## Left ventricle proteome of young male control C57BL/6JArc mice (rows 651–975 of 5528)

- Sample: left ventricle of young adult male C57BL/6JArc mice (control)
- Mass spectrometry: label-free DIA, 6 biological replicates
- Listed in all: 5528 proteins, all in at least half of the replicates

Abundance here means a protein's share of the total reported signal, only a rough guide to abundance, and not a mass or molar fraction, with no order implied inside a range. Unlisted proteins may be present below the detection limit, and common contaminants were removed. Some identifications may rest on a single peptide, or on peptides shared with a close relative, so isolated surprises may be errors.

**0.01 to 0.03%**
- Abcb7
- Acaa1a
- Acp1
- Acp6
- Actn4
- Actr2
- Agk
- Agpat3
- Ahcy
- Ank1
- Anp32a
- Anxa11
- Anxa3
- Anxa7
- Apoa2
- Apoa4
- Apoh
- Arl6ip5
- Arl8b
- Atad3a
- Bcam
- Bpgm
- Cand2
- Cct2
- Cct3
- Cct4
- Cct5
- Cct7
- Cdc42
- Ces1c
- Cisd3
- Cltc
- Col15a1
- Comt
- Crip1
- Ctnna1
- Cyb5a
- Cyb5r3
- Dag1
- Dars1
- Ddx3x
- Ddx5
- Dhrs11
- Dhrs7c
- Dmac1
- Dnpep
- Dpysl2
- Echdc2
- Eef1a1
- Eif4h
- Eml2
- Fabp1
- Fah
- Fam210a
- Fau
- Fech
- Fgb
- Fgg
- Fhl1
- Fitm1
- Fitm2
- Flna
- Gart
- Gatc
- Gbe1
- Gdi1
- Glod4
- Glrx3
- Gmpr
- Gpt
- Gstz1
- Gys1
- Hccs
- Hmgb1
- Hmgcl
- Hnrnpa3
- Hnrnpab
- Hnrnpd
- Hspa4
- Htra2
- Idh1
- Ighg2b
- Igkc
- Isca2
- Itga7
- Itgb1
- Kng1
- L2hgdh
- Lap3
- Ly6c1
- Macf1
- Map4
- Mapt
- Mcee
- Mcts1
- Me1
- Mgst1
- Mlip
- Mrpl9
- Mrrf
- Mtx1
- Myadm
- Myh11
- Myo1c
- Nap1l4
- Naxd
- Ndufaf2
- Ndufaf3
- Ndufaf4
- Nexn
- Npepps
- Nqo2
- Nrap
- Nudt2
- P3h2
- P4hb
- Pacsin2
- Pacsin3
- Pafah1b1
- Paics
- Pc
- Pdia6
- Pfkl
- Pgm5
- Phka2
- Pm20d2
- Pmpca
- Pmpcb
- Poglut1
- Ppa1
- Ppib
- Prkar1a
- Psma3
- Psma4
- Psma5
- Psma6
- Psma7
- Psmb1
- Psmb6
- Psmc3
- Psmc4
- Psmc5
- Psmd14
- Ptges3
- Pygl
- Rab14
- Rab1a
- Rab6a
- Rab7a
- Rpl13a
- Rpl17
- Rpl31
- Rpl34
- Rpl35
- Rpl36
- Rpl36a
- Rpl38
- Rpl4
- Rpl5
- Rplp0
- Rplp2
- Rps11
- Rps12
- Rps16
- Rps23
- Rps27
- Rps7
- Rras2
- Rtn3
- Rtn4
- Rtn4ip1
- Sar1b
- Sema4b
- Serbp1
- Sgcd
- Sgcg
- Sh3bgr
- Slc27a1
- Slc4a1
- Slc8a1
- Slirp
- Slmap
- Smim20
- Snta1
- Ssbp1
- St13
- Stom
- Synpo
- Taco1
- Tagln
- Taldo1
- Tango2
- Tcap
- Tecr
- Tecrl
- Tfam
- Timm50
- Tln2
- Tmem126a
- Tmem143
- Tns1
- Tubb2a
- Txnrd2
- Ube2d3
- Ube2k
- Ube2l3
- Usp5
- Vps35
- Ybx1
- Ywhab

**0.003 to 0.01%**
- Acsf3
- Actr3
- Afg1l
- Amacr
- Arf5
- Art3
- Atox1
- Bri3bp
- Bzw2
- Capn2
- Cav3
- Cc2d1b
- Cd81
- Chpt1
- Clpp
- Cmbl
- Cmpk1
- Cmya5
- Cndp2
- Col1a1
- Col6a2
- Coq5
- Cp
- Dync1li1
- Eif4a2
- Eif4b
- Eprs1
- Fahd1
- Fam136a
- Fblim1
- Fkbp4
- Fxn
- Gc
- Gnb1
- Gpd1
- Gpx3
- Gstm5
- Hdgf
- Hmga1
- Hnrnph1
- Hspa12b
- Hydin
- Iba57
- Igf2r
- Ighg/Ighg2a
- Ilk
- Impa1
- Ipo5
- Klhl41
- Kpnb1
- Lamp1
- Lmnb1
- Lpl
- Lta4h
- Mcpt4
- Mgll
- Mmab
- Mrpl22
- Mrpl45
- Mtatp6
- Mtco1
- Myl12b
- Mylk3
- Nmnat3
- Npm1
- Ola1
- Otc
- P03987 – Ig gamma-3 chain C region
- Pgd
- Psmb7
- Psmc2
- Psmd11
- Psmd13
- Psmd2
- Ptges2
- Rab1b
- Rab2a
- Rab5a
- Rab5b
- Rnh1
- Rpl15
- Rpl18a
- Rpl28
- Rpl35a
- Rps15
- Rps27l
- Rsu1
- Shmt2
- Skp1
- Slc25a22
- Slc25a40
- Slit2
- Sord
- Sri
- Sumo2
- Syngr2
- Synpo2l
- Tbrg4
- Timm17b
- Timm23
- Tln1
- Tmem11
- Tmem205
- Tmem38a
- Tmpo
- Tomm22
- Txn2
- Txndc17
- Ube2m
- Uchl3
- Uvrag
- Vamp3
- Vapa
- Vcan
- Wars1